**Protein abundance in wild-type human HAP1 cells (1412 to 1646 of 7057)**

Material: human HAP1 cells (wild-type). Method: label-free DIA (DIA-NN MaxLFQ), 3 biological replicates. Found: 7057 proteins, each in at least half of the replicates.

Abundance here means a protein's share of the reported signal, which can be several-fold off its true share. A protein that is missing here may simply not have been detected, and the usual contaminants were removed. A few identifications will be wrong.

{"symbol": "NCAPD2", "protein": "Condensin complex subunit 1", "amount (ppm)": 99}
{"symbol": "CKMT1A", "protein": "Creatine kinase U-type, mitochondrial", "amount (ppm)": 99}
{"symbol": "IDH2", "protein": "Isocitrate dehydrogenase [NADP], mitochondrial", "amount (ppm)": 99}
{"symbol": "PCMT1", "protein": "Protein-L-isoaspartate(D-aspartate) O-methyltransferase", "amount (ppm)": 98}
{"symbol": "STRAP", "protein": "Serine-threonine kinase receptor-associated protein", "amount (ppm)": 98}
{"symbol": "RBM10", "protein": "RNA-binding protein 10", "amount (ppm)": 98}
{"symbol": "ADSS2", "protein": "Adenylosuccinate synthetase isozyme 2", "amount (ppm)": 98}
{"symbol": "PIN1", "protein": "Peptidyl-prolyl cis-trans isomerase NIMA-interacting 1", "amount (ppm)": 98}
{"symbol": "BMS1", "protein": "Ribosome biogenesis protein BMS1 homolog", "amount (ppm)": 98}
{"symbol": "PDLIM1", "protein": "PDZ and LIM domain protein 1", "amount (ppm)": 98}
{"symbol": "HMGB3", "protein": "High mobility group protein B3", "amount (ppm)": 97}
{"symbol": "SOX2", "protein": "Transcription factor SOX-2", "amount (ppm)": 97}
{"symbol": "PAFAH1B3", "protein": "Platelet-activating factor acetylhydrolase IB subunit alpha1", "amount (ppm)": 97}
{"symbol": "POLR2B", "protein": "DNA-directed RNA polymerase II subunit RPB2", "amount (ppm)": 97}
{"symbol": "SCAMP3", "protein": "Secretory carrier-associated membrane protein 3", "amount (ppm)": 97}
{"symbol": "NOSIP", "protein": "Nitric oxide synthase-interacting protein", "amount (ppm)": 97}
{"symbol": "EIF4E", "protein": "Eukaryotic translation initiation factor 4E", "amount (ppm)": 97}
{"symbol": "CHP1", "protein": "Calcineurin B homologous protein 1", "amount (ppm)": 97}
{"symbol": "MSH6", "protein": "DNA mismatch repair protein Msh6", "amount (ppm)": 97}
{"symbol": "MAK16", "protein": "Protein MAK16 homolog", "amount (ppm)": 97}
{"symbol": "EPHX1", "protein": "Epoxide hydrolase 1", "amount (ppm)": 96}
{"symbol": "CD151", "protein": "CD151 antigen", "amount (ppm)": 96}
{"symbol": "TM9SF2", "protein": "Transmembrane 9 superfamily member 2", "amount (ppm)": 96}
{"symbol": "MDN1", "protein": "Midasin", "amount (ppm)": 96}
{"symbol": "RAB3B", "protein": "Ras-related protein Rab-3B", "amount (ppm)": 96}
{"symbol": "MMUT", "protein": "Methylmalonyl-CoA mutase, mitochondrial", "amount (ppm)": 96}
{"symbol": "DNAJC7", "protein": "DnaJ homolog subfamily C member 7", "amount (ppm)": 96}
{"symbol": "DNM2", "protein": "Dynamin-2", "amount (ppm)": 96}
{"symbol": "ACACA", "protein": "Acetyl-CoA carboxylase 1", "amount (ppm)": 96}
{"symbol": "STX12", "protein": "Syntaxin-12", "amount (ppm)": 96}
{"symbol": "SDCBP", "protein": "Syntenin-1", "amount (ppm)": 96}
{"symbol": "DNAJC19", "protein": "Mitochondrial import inner membrane translocase subunit TIM14", "amount (ppm)": 96}
{"symbol": "EMC7", "protein": "Endoplasmic reticulum membrane protein complex subunit 7", "amount (ppm)": 95}
{"symbol": "LSR", "protein": "Lipolysis-stimulated lipoprotein receptor", "amount (ppm)": 95}
{"symbol": "YBX3", "protein": "Y-box-binding protein 3", "amount (ppm)": 95}
{"symbol": "F11R", "protein": "Junctional adhesion molecule A", "amount (ppm)": 95}
{"symbol": "DR1", "protein": "Protein Dr1", "amount (ppm)": 95}
{"symbol": "EARS2", "protein": "Nondiscriminating glutamyl-tRNA synthetase EARS2, mitochondrial", "amount (ppm)": 95}
{"symbol": "LARP1", "protein": "La-related protein 1", "amount (ppm)": 95}
{"symbol": "SUPT6H", "protein": "Transcription elongation factor SPT6", "amount (ppm)": 95}
{"symbol": "MIX23", "protein": "Protein MIX23", "amount (ppm)": 95}
{"symbol": "QKI", "protein": "KH domain-containing RNA-binding protein QKI", "amount (ppm)": 95}
{"symbol": "DDX52", "protein": "Probable ATP-dependent RNA helicase DDX52", "amount (ppm)": 95}
{"symbol": "GLS", "protein": "Glutaminase kidney isoform, mitochondrial", "amount (ppm)": 95}
{"symbol": "NOC4L", "protein": "Nucleolar complex protein 4 homolog", "amount (ppm)": 95}
{"symbol": "EXOSC2", "protein": "Exosome complex component RRP4", "amount (ppm)": 95}
{"symbol": "HCCS", "protein": "Holocytochrome c-type synthase", "amount (ppm)": 95}
{"symbol": "DDX10", "protein": "Probable ATP-dependent RNA helicase DDX10", "amount (ppm)": 95}
{"symbol": "GSPT2", "protein": "Eukaryotic peptide chain release factor GTP-binding subunit ERF3B", "amount (ppm)": 94}
{"symbol": "CAPZA2", "protein": "F-actin-capping protein subunit alpha-2", "amount (ppm)": 94}
{"symbol": "TTLL12", "protein": "Tubulin--tyrosine ligase-like protein 12", "amount (ppm)": 94}
{"symbol": "LMAN1", "protein": "Protein ERGIC-53", "amount (ppm)": 94}
{"symbol": "TSFM", "protein": "Elongation factor Ts, mitochondrial", "amount (ppm)": 94}
{"symbol": "STT3B", "protein": "Dolichyl-diphosphooligosaccharide--protein glycosyltransferase subunit STT3B", "amount (ppm)": 94}
{"symbol": "PPAN", "protein": "Suppressor of SWI4 1 homolog", "amount (ppm)": 94}
{"symbol": "ATP6V1B2", "protein": "V-type proton ATPase subunit B, brain isoform", "amount (ppm)": 94}
{"symbol": "MYDGF", "protein": "Myeloid-derived growth factor", "amount (ppm)": 94}
{"symbol": "YLPM1", "protein": "YLP motif-containing protein 1", "amount (ppm)": 94}
{"symbol": "PCLAF", "protein": "PCNA-associated factor", "amount (ppm)": 94}
{"symbol": "GALNT2", "protein": "Polypeptide N-acetylgalactosaminyltransferase 2", "amount (ppm)": 94}
{"symbol": "PPP2CA", "protein": "Serine/threonine-protein phosphatase 2A catalytic subunit alpha isoform", "amount (ppm)": 94}
{"symbol": "NUP160", "protein": "Nuclear pore complex protein Nup160", "amount (ppm)": 94}
{"symbol": "AGK", "protein": "Acylglycerol kinase, mitochondrial", "amount (ppm)": 93}
{"symbol": "TMEM214", "protein": "Transmembrane protein 214", "amount (ppm)": 93}
{"symbol": "PLBD2", "protein": "Putative phospholipase B-like 2", "amount (ppm)": 93}
{"symbol": "SQLE", "protein": "Squalene monooxygenase", "amount (ppm)": 93}
{"symbol": "GAPVD1", "protein": "GTPase-activating protein and VPS9 domain-containing protein 1", "amount (ppm)": 93}
{"symbol": "ATXN10", "protein": "Ataxin-10", "amount (ppm)": 93}
{"symbol": "ISOC1", "protein": "Isochorismatase domain-containing protein 1", "amount (ppm)": 93}
{"symbol": "MTX2", "protein": "Metaxin-2", "amount (ppm)": 93}
{"symbol": "MOV10", "protein": "Helicase MOV-10", "amount (ppm)": 93}
{"symbol": "NCAPG", "protein": "Condensin complex subunit 3", "amount (ppm)": 93}
{"symbol": "PPP2R2A", "protein": "Serine/threonine-protein phosphatase 2A 55 kDa regulatory subunit B alpha isoform", "amount (ppm)": 93}
{"symbol": "FAR1", "protein": "Fatty acyl-CoA reductase 1", "amount (ppm)": 93}
{"symbol": "AK3", "protein": "GTP:AMP phosphotransferase AK3, mitochondrial", "amount (ppm)": 93}
{"symbol": "BLVRA", "protein": "Biliverdin reductase A", "amount (ppm)": 93}
{"symbol": "MRPL23", "protein": "Large ribosomal subunit protein uL23m", "amount (ppm)": 93}
{"symbol": "DNTTIP2", "protein": "Deoxynucleotidyltransferase terminal-interacting protein 2", "amount (ppm)": 92}
{"symbol": "PPAT", "protein": "Amidophosphoribosyltransferase", "amount (ppm)": 92}
{"symbol": "COPS3", "protein": "COP9 signalosome complex subunit 3", "amount (ppm)": 92}
{"symbol": "PUS1", "protein": "Pseudouridylate synthase 1 homolog", "amount (ppm)": 92}
{"symbol": "PTGES2", "protein": "Prostaglandin E synthase 2", "amount (ppm)": 92}
{"symbol": "TBRG4", "protein": "FAST kinase domain-containing protein 4", "amount (ppm)": 92}
{"symbol": "LRRC40", "protein": "Leucine-rich repeat-containing protein 40", "amount (ppm)": 92}
{"symbol": "NDUFA11", "protein": "NADH dehydrogenase [ubiquinone] 1 alpha subcomplex subunit 11", "amount (ppm)": 92}
{"symbol": "DYNLL1", "protein": "Dynein light chain 1, cytoplasmic", "amount (ppm)": 92}
{"symbol": "PTBP2", "protein": "Polypyrimidine tract-binding protein 2", "amount (ppm)": 92}
{"symbol": "RFT1", "protein": "Man(5)GlcNAc(2)-PP-dolichol translocation protein RFT1", "amount (ppm)": 92}
{"symbol": "NUP133", "protein": "Nuclear pore complex protein Nup133", "amount (ppm)": 92}
{"symbol": "ARPC1A", "protein": "Actin-related protein 2/3 complex subunit 1A", "amount (ppm)": 92}
{"symbol": "LAS1L", "protein": "Ribosomal biogenesis protein LAS1L", "amount (ppm)": 92}
{"symbol": "DDX49", "protein": "Probable ATP-dependent RNA helicase DDX49", "amount (ppm)": 92}
{"symbol": "WDR5", "protein": "WD repeat-containing protein 5", "amount (ppm)": 92}
{"symbol": "SNAP23", "protein": "Synaptosomal-associated protein 23", "amount (ppm)": 91}
{"symbol": "PRSS12", "protein": "Neurotrypsin", "amount (ppm)": 91}
{"symbol": "LAMTOR2", "protein": "Ragulator complex protein LAMTOR2", "amount (ppm)": 91}
{"symbol": "SLTM", "protein": "SAFB-like transcription modulator", "amount (ppm)": 91}
{"symbol": "POGZ", "protein": "Pogo transposable element with ZNF domain", "amount (ppm)": 91}
{"symbol": "AURKB", "protein": "Aurora kinase B", "amount (ppm)": 91}
{"symbol": "GNPDA1", "protein": "Glucosamine-6-phosphate deaminase 1", "amount (ppm)": 91}
{"symbol": "ELAC2", "protein": "Zinc phosphodiesterase ELAC protein 2", "amount (ppm)": 91}
{"symbol": "RRP15", "protein": "RRP15-like protein", "amount (ppm)": 91}
{"symbol": "GNL2", "protein": "Nucleolar GTP-binding protein 2", "amount (ppm)": 91}
{"symbol": "SNX3", "protein": "Sorting nexin-3", "amount (ppm)": 91}
{"symbol": "WDR12", "protein": "Ribosome biogenesis protein WDR12", "amount (ppm)": 90}
{"symbol": "HEXA", "protein": "Beta-hexosaminidase subunit alpha", "amount (ppm)": 90}
{"symbol": "EDC3", "protein": "Enhancer of mRNA-decapping protein 3", "amount (ppm)": 90}
{"symbol": "GPC3", "protein": "Glypican-3", "amount (ppm)": 90}
{"symbol": "KTN1", "protein": "Kinectin", "amount (ppm)": 90}
{"symbol": "NPC2", "protein": "NPC intracellular cholesterol transporter 2", "amount (ppm)": 90}
{"symbol": "CTNNA2/CTNNA1", "protein": "Catenin alpha-2", "amount (ppm)": 90}
{"symbol": "KIF5B", "protein": "Kinesin-1 heavy chain", "amount (ppm)": 90}
{"symbol": "KIF1A", "protein": "Kinesin-like protein KIF1A", "amount (ppm)": 90}
{"symbol": "THOC3", "protein": "THO complex subunit 3", "amount (ppm)": 90}
{"symbol": "GNA14/GNA11/GNAQ", "protein": "Guanine nucleotide-binding protein subunit alpha-14", "amount (ppm)": 90}
{"symbol": "LGALS1", "protein": "Galectin-1", "amount (ppm)": 89}
{"symbol": "CHMP4B", "protein": "Charged multivesicular body protein 4b", "amount (ppm)": 89}
{"symbol": "SARS2", "protein": "Serine--tRNA ligase, mitochondrial", "amount (ppm)": 89}
{"symbol": "GIGYF2", "protein": "GRB10-interacting GYF protein 2", "amount (ppm)": 89}
{"symbol": "HMGA2", "protein": "High mobility group protein HMGI-C", "amount (ppm)": 89}
{"symbol": "PSMB7", "protein": "Proteasome subunit beta type-7", "amount (ppm)": 89}
{"symbol": "TSPAN3", "protein": "Tetraspanin-3", "amount (ppm)": 89}
{"symbol": "P3H3", "protein": "Prolyl 3-hydroxylase 3", "amount (ppm)": 89}
{"symbol": "USP10", "protein": "Ubiquitin carboxyl-terminal hydrolase 10", "amount (ppm)": 89}
{"symbol": "HMGN5", "protein": "High mobility group nucleosome-binding domain-containing protein 5", "amount (ppm)": 89}
{"symbol": "CLIC4", "protein": "Chloride intracellular channel protein 4", "amount (ppm)": 89}
{"symbol": "SCCPDH", "protein": "Saccharopine dehydrogenase-like oxidoreductase", "amount (ppm)": 89}
{"symbol": "MCAT", "protein": "Malonyl-CoA-acyl carrier protein transacylase, mitochondrial", "amount (ppm)": 89}
{"symbol": "UFM1", "protein": "Ubiquitin-fold modifier 1", "amount (ppm)": 89}
{"symbol": "PDLIM7", "protein": "PDZ and LIM domain protein 7", "amount (ppm)": 88}
{"symbol": "B2M", "protein": "Beta-2-microglobulin", "amount (ppm)": 88}
{"symbol": "PTPN1", "protein": "Tyrosine-protein phosphatase non-receptor type 1", "amount (ppm)": 88}
{"symbol": "GGCX", "protein": "Vitamin K-dependent gamma-carboxylase", "amount (ppm)": 88}
{"symbol": "RNPEP", "protein": "Aminopeptidase B", "amount (ppm)": 88}
{"symbol": "ERLIN2", "protein": "Erlin-2", "amount (ppm)": 88}
{"symbol": "AASS", "protein": "Alpha-aminoadipic semialdehyde synthase, mitochondrial", "amount (ppm)": 88}
{"symbol": "DDX24", "protein": "ATP-dependent RNA helicase DDX24", "amount (ppm)": 88}
{"symbol": "GET4", "protein": "Golgi to ER traffic protein 4 homolog", "amount (ppm)": 88}
{"symbol": "SRP68", "protein": "Signal recognition particle subunit SRP68", "amount (ppm)": 88}
{"symbol": "NDUFB3", "protein": "NADH dehydrogenase [ubiquinone] 1 beta subcomplex subunit 3", "amount (ppm)": 88}
{"symbol": "RPA2", "protein": "Replication protein A 32 kDa subunit", "amount (ppm)": 88}
{"symbol": "BCS1L", "protein": "Mitochondrial chaperone BCS1", "amount (ppm)": 88}
{"symbol": "CDC73", "protein": "Parafibromin", "amount (ppm)": 87}
{"symbol": "NUP88", "protein": "Nuclear pore complex protein Nup88", "amount (ppm)": 87}
{"symbol": "WDHD1", "protein": "WD repeat and HMG-box DNA-binding protein 1", "amount (ppm)": 87}
{"symbol": "HUWE1", "protein": "E3 ubiquitin-protein ligase HUWE1", "amount (ppm)": 87}
{"symbol": "AP3B1", "protein": "AP-3 complex subunit beta-1", "amount (ppm)": 87}
{"symbol": "UCHL5", "protein": "Ubiquitin carboxyl-terminal hydrolase isozyme L5", "amount (ppm)": 87}
{"symbol": "PRKAR1A", "protein": "cAMP-dependent protein kinase type I-alpha regulatory subunit", "amount (ppm)": 87}
{"symbol": "CERS2", "protein": "Ceramide synthase 2", "amount (ppm)": 87}
{"symbol": "DCTN2", "protein": "Dynactin subunit 2", "amount (ppm)": 87}
{"symbol": "SNTB2", "protein": "Beta-2-syntrophin", "amount (ppm)": 87}
{"symbol": "MYCBP", "protein": "c-Myc-binding protein", "amount (ppm)": 87}
{"symbol": "PTMS", "protein": "Parathymosin", "amount (ppm)": 87}
{"symbol": "TPM4", "protein": "Tropomyosin alpha-4 chain", "amount (ppm)": 87}
{"symbol": "TRIM24", "protein": "Transcription intermediary factor 1-alpha", "amount (ppm)": 87}
{"symbol": "MTCH1", "protein": "Mitochondrial carrier homolog 1", "amount (ppm)": 87}
{"symbol": "RRM2", "protein": "Ribonucleoside-diphosphate reductase subunit M2", "amount (ppm)": 87}
{"symbol": "UACA", "protein": "Uveal autoantigen with coiled-coil domains and ankyrin repeats", "amount (ppm)": 87}
{"symbol": "PRPF40A", "protein": "Pre-mRNA-processing factor 40 homolog A", "amount (ppm)": 86}
{"symbol": "PSMD9", "protein": "26S proteasome non-ATPase regulatory subunit 9", "amount (ppm)": 86}
{"symbol": "HMOX2", "protein": "Heme oxygenase 2", "amount (ppm)": 86}
{"symbol": "USO1", "protein": "General vesicular transport factor p115", "amount (ppm)": 86}
{"symbol": "DECR1", "protein": "2,4-dienoyl-CoA reductase [(3E)-enoyl-CoA-producing], mitochondrial", "amount (ppm)": 86}
{"symbol": "CCDC134", "protein": "Coiled-coil domain-containing protein 134", "amount (ppm)": 86}
{"symbol": "PGP", "protein": "Glycerol-3-phosphate phosphatase", "amount (ppm)": 86}
{"symbol": "SRSF5", "protein": "Serine/arginine-rich splicing factor 5", "amount (ppm)": 86}
{"symbol": "KIF11", "protein": "Kinesin-like protein KIF11", "amount (ppm)": 86}
{"symbol": "NHERF1", "protein": "Na(+)/H(+) exchange regulatory cofactor NHE-RF1", "amount (ppm)": 86}
{"symbol": "RIDA", "protein": "2-iminobutanoate/2-iminopropanoate deaminase", "amount (ppm)": 86}
{"symbol": "RAB5A", "protein": "Ras-related protein Rab-5A", "amount (ppm)": 86}
{"symbol": "FAM3C", "protein": "Protein FAM3C", "amount (ppm)": 86}
{"symbol": "LCLAT1", "protein": "Lysocardiolipin acyltransferase 1", "amount (ppm)": 86}
{"symbol": "TMX4", "protein": "Thioredoxin-related transmembrane protein 4", "amount (ppm)": 86}
{"symbol": "TBCD", "protein": "Tubulin-specific chaperone D", "amount (ppm)": 86}
{"symbol": "ATP2B1", "protein": "Plasma membrane calcium-transporting ATPase 1", "amount (ppm)": 86}
{"symbol": "ARF4", "protein": "ADP-ribosylation factor 4", "amount (ppm)": 86}
{"symbol": "CARS1", "protein": "Cysteine--tRNA ligase, cytoplasmic", "amount (ppm)": 85}
{"symbol": "MRPL46", "protein": "Large ribosomal subunit protein mL46", "amount (ppm)": 85}
{"symbol": "CRMP1", "protein": "Dihydropyrimidinase-related protein 1", "amount (ppm)": 85}
{"symbol": "AIDA", "protein": "Axin interactor, dorsalization-associated protein", "amount (ppm)": 85}
{"symbol": "DCAF7", "protein": "DDB1- and CUL4-associated factor 7", "amount (ppm)": 85}
{"symbol": "RBM22", "protein": "Pre-mRNA-splicing factor RBM22", "amount (ppm)": 85}
{"symbol": "IDE", "protein": "Insulin-degrading enzyme", "amount (ppm)": 85}
{"symbol": "PITRM1", "protein": "Presequence protease, mitochondrial", "amount (ppm)": 85}
{"symbol": "PDCD6", "protein": "Programmed cell death protein 6", "amount (ppm)": 85}
{"symbol": "VAPB", "protein": "Vesicle-associated membrane protein-associated protein B/C", "amount (ppm)": 85}
{"symbol": "ZC3H11A", "protein": "Zinc finger CCCH domain-containing protein 11A", "amount (ppm)": 85}
{"symbol": "CALM1/CALM2/CALM3", "protein": "Calmodulin-1", "amount (ppm)": 85}
{"symbol": "RPRD1B", "protein": "Regulation of nuclear pre-mRNA domain-containing protein 1B", "amount (ppm)": 85}
{"symbol": "ADAM10", "protein": "Disintegrin and metalloproteinase domain-containing protein 10", "amount (ppm)": 85}
{"symbol": "ZC3HAV1", "protein": "Zinc finger CCCH-type antiviral protein 1", "amount (ppm)": 85}
{"symbol": "XRCC1", "protein": "DNA repair protein XRCC1", "amount (ppm)": 85}
{"symbol": "AP3M1", "protein": "AP-3 complex subunit mu-1", "amount (ppm)": 85}
{"symbol": "ARPC5", "protein": "Actin-related protein 2/3 complex subunit 5", "amount (ppm)": 85}
{"symbol": "ABCE1", "protein": "ATP-binding cassette sub-family E member 1", "amount (ppm)": 85}
{"symbol": "PAF1", "protein": "RNA polymerase II-associated factor 1 homolog", "amount (ppm)": 84}
{"symbol": "PNO1", "protein": "RNA-binding protein PNO1", "amount (ppm)": 84}
{"symbol": "EED", "protein": "Polycomb protein EED", "amount (ppm)": 84}
{"symbol": "PAIP1", "protein": "Polyadenylate-binding protein-interacting protein 1", "amount (ppm)": 84}
{"symbol": "MRPL45", "protein": "Large ribosomal subunit protein mL45", "amount (ppm)": 84}
{"symbol": "ATP6V0A1", "protein": "V-type proton ATPase 116 kDa subunit a 1", "amount (ppm)": 84}
{"symbol": "EPB41", "protein": "Protein 4.1", "amount (ppm)": 84}
{"symbol": "BCL2L1", "protein": "Bcl-2-like protein 1", "amount (ppm)": 84}
{"symbol": "NENF", "protein": "Neudesin", "amount (ppm)": 84}
{"symbol": "ADISSP", "protein": "Adipose-secreted signaling protein", "amount (ppm)": 84}
{"symbol": "CLPB", "protein": "Mitochondrial disaggregase", "amount (ppm)": 84}
{"symbol": "MRPL24", "protein": "Large ribosomal subunit protein uL24m", "amount (ppm)": 83}
{"symbol": "TP53BP1", "protein": "TP53-binding protein 1", "amount (ppm)": 83}
{"symbol": "MRFAP1", "protein": "MORF4 family-associated protein 1", "amount (ppm)": 83}
{"symbol": "RDX", "protein": "Radixin", "amount (ppm)": 83}
{"symbol": "ALDH6A1", "protein": "Methylmalonate-semialdehyde/malonate-semialdehyde dehydrogenase [acylating], mitochondrial", "amount (ppm)": 83}
{"symbol": "UNC45A", "protein": "Protein unc-45 homolog A", "amount (ppm)": 83}
{"symbol": "SAR1A", "protein": "Small COPII coat GTPase SAR1A", "amount (ppm)": 83}
{"symbol": "CNP", "protein": "2',3'-cyclic-nucleotide 3'-phosphodiesterase", "amount (ppm)": 83}
{"symbol": "MRPS5", "protein": "Small ribosomal subunit protein uS5m", "amount (ppm)": 83}
{"symbol": "MARCHF5", "protein": "E3 ubiquitin-protein ligase MARCHF5", "amount (ppm)": 83}
{"symbol": "IGF2BP2", "protein": "Insulin-like growth factor 2 mRNA-binding protein 2", "amount (ppm)": 83}
{"symbol": "SEC24C", "protein": "Protein transport protein Sec24C", "amount (ppm)": 83}
{"symbol": "MTFP1", "protein": "Mitochondrial fission process protein 1", "amount (ppm)": 83}
{"symbol": "EIF2B3", "protein": "Translation initiation factor eIF2B subunit gamma", "amount (ppm)": 83}
{"symbol": "RHOT2", "protein": "Mitochondrial Rho GTPase 2", "amount (ppm)": 83}
{"symbol": "DSTN", "protein": "Destrin", "amount (ppm)": 83}
{"symbol": "APEX1", "protein": "DNA repair nuclease/redox regulator APEX1", "amount (ppm)": 83}
{"symbol": "ADSL", "protein": "Adenylosuccinate lyase", "amount (ppm)": 82}
{"symbol": "PPWD1", "protein": "Peptidylprolyl isomerase domain and WD repeat-containing protein 1", "amount (ppm)": 82}
{"symbol": "HS2ST1", "protein": "Heparan sulfate 2-O-sulfotransferase 1", "amount (ppm)": 82}
{"symbol": "GBA1", "protein": "Lysosomal acid glucosylceramidase", "amount (ppm)": 82}
{"symbol": "MORF4L2", "protein": "Mortality factor 4-like protein 2", "amount (ppm)": 82}
{"symbol": "FOXRED1", "protein": "FAD-dependent oxidoreductase domain-containing protein 1", "amount (ppm)": 82}
{"symbol": "MRPS35", "protein": "Small ribosomal subunit protein mS35", "amount (ppm)": 82}
{"symbol": "GRWD1", "protein": "Glutamate-rich WD repeat-containing protein 1", "amount (ppm)": 82}
{"symbol": "ZMYM4", "protein": "Zinc finger MYM-type protein 4", "amount (ppm)": 82}
{"symbol": "RO60", "protein": "RNA-binding protein RO60", "amount (ppm)": 82}
{"symbol": "KIF2C", "protein": "Kinesin-like protein KIF2C", "amount (ppm)": 82}